VANGL1 – Vang-like protein in Gallus gallus [E1C1K5]

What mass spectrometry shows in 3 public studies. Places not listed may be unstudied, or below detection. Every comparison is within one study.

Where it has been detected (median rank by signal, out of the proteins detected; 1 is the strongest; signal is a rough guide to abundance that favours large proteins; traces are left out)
bursa of Fabricius (Gallus gallus with Reticuloendotheliosis virus)	#3800 of 5600 (1 study)
brain	#4300 of 6300 (1 study)

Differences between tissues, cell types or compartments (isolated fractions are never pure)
migrasomes (collagen) vs cell body, in Gallus gallus embryo cells: 2.6-fold higher (n=3)
migrasomes (trypsin) vs cell body, in Gallus gallus embryo cells: 2.4-fold higher (n=2)